orf19.10285 Inhibitor I9 domain-containing protein in Candida albicans

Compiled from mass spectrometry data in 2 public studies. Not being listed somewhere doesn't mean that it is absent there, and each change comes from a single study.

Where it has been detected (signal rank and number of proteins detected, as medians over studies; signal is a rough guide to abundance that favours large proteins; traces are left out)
• cultured cells — no. 210 of 3300 (1 study)
• bone marrow-derived macrophages (Mus musculus with Candida albicans) — no. 3600 of 9300 (1 study)

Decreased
• Spider medium vs YNB minimal medium [Candida albicans SC5314 cells]: 3.2× (n=4)